# C4B63_43g160, Letm1 RBD domain-containing protein, Trypanosoma cruzi

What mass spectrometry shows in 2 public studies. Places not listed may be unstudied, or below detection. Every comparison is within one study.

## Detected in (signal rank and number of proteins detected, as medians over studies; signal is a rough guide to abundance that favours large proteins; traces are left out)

• cultured cells (Trypanosoma cruzi with Rattus norvegicus) | #170 of 3100 (1 study)
• trypomastigotes | #340 of 2300 (1 study)
• cultured cells | #570 of 3200 (1 study)

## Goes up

• Trypanosoma cruzi Sylvio X10 metacyclic trypomastigotes purified from culture vs Trypanosoma cruzi Sylvio X10 epimastigotes from axenic culture | metacyclic trypomastigotes vs epimastigotes | 2.2x (n=4)
• Trypanosoma cruzi Sylvio X10 amastigotes purified from infected H9-C2 cardiomyocyte cultures vs Trypanosoma cruzi Sylvio X10 epimastigotes from axenic culture | amastigotes vs epimastigotes | 2.9x (n=4)
• Trypanosoma cruzi Sylvio X10 cell culture-derived trypomastigotes from infected H9-C2 cardiomyocyte cultures vs Trypanosoma cruzi Sylvio X10 epimastigotes from axenic culture | cell-derived trypomastigotes vs epimastigotes | 1.3x (n=4)